**PF3D7_1319300 – tRNA (guanine(26)-N(2))-dimethyltransferase in Plasmodium falciparum**

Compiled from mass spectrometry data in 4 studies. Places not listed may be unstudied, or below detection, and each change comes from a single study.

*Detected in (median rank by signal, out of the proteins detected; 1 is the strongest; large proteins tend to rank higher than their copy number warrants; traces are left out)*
* gametocytes [#1100 of 4300 (1 study)]
* asexual blood stage (Plasmodium falciparum with Homo sapiens) [#1400 of 5900 (1 study)]
* cultured cells [#1100 of 3800 (2 studies, 880 to 1400)]
* cultured cells (Plasmodium falciparum with Homo sapiens) [#1300 of 2500 (1 study)]